PC 41:3

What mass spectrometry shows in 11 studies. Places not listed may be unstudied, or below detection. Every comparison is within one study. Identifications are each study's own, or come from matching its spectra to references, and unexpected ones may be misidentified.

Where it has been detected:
basal ganglia (Mus musculus): 2 studies
cerebellum (Mus musculus): 2 studies
cerebral cortex (Mus musculus): 2 studies
hippocampus (Mus musculus): 2 studies
hypothalamus (Mus musculus): 2 studies
medulla (Mus musculus): 2 studies
midbrain (Mus musculus): 2 studies
olfactory bulb (Mus musculus): 2 studies
pons (Mus musculus): 2 studies
thalamus (Mus musculus): 2 studies
skeletal muscle (Danio rerio): 1 study
22Rv1 cells (Homo sapiens): 1 study
blood plasma (Homo sapiens): 1 study
MIA PaCa-2 cells (Homo sapiens): 1 study
small intestine (Mus musculus): 1 study
kidney (Mus musculus): 1 study
colon (Rattus norvegicus): 1 study
intestinal neoplasm (Rattus norvegicus): 1 study
blood serum (Rattus norvegicus): 1 study
blood plasma (Rattus norvegicus): 1 study
hippocampus (Rattus norvegicus): 1 study
gastrocnemius muscle (Rattus norvegicus): 1 study
heart (Rattus norvegicus): 1 study
kidney (Rattus norvegicus): 1 study
lung (Rattus norvegicus): 1 study
liver (Rattus norvegicus): 1 study

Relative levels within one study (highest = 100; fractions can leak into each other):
Mus musculus: olfactory bulb 100, hippocampus 95, basal ganglia 68, hypothalamus 66, down to pons 22

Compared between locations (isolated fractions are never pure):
hippocampus vs cerebral cortex [brain regions of 92-week-old wild-type C57BL/6N mice]: 1.8× higher (n=16)
olfactory bulb vs cerebral cortex [brain regions of 92-week-old wild-type C57BL/6N mice]: 1.7× higher (n=15)